**Tbc1d16 (TBC1 domain family, member 16), Mus musculus**

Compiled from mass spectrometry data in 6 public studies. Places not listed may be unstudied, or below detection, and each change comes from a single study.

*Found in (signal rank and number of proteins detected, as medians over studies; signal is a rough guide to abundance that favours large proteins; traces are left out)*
BV-2 cells  #4600 of 8100 (1 study)
cortical neurons  #4300 of 6900 (1 study)
primary neurons  #5800 of 9200 (1 study)
liver  #6600 of 11000 (1 study)

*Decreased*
LPS (24 h) vs untreated, in wild type cells, in immortalized adult-derived mouse microglial (IMG) cells: 1.7× (n=3)

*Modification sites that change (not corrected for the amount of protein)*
S117 phosphorylation (A2ABG4): EPO vs untreated, wild-type JAK2, in mouse Ba/F3 pro-B cells expressing JAK2: 2.2× higher (n=4)
S125 phosphorylation (A2ABG4): JAK2 V617F vs wild-type JAK2, both untreated, in mouse Ba/F3 pro-B cells expressing JAK2: 2.2× higher (n=4)
S125 phosphorylation (A2ABG4): EPO vs untreated, wild-type JAK2, in mouse Ba/F3 pro-B cells expressing JAK2: 2.2× higher (n=4)
S382 phosphorylation (A2ABG4): Ybx1 shRNA knockdown vs non-targeting shRNA, in mouse Ba/F3 pro-B cells expressing JAK2 V617F: 2× lower (n=4)
T98 and/or S101 phosphorylation (A2ABG4): Ybx1 shRNA knockdown vs non-targeting shRNA, in mouse Ba/F3 pro-B cells expressing JAK2 V617F: quantified only in shNT control (n=4)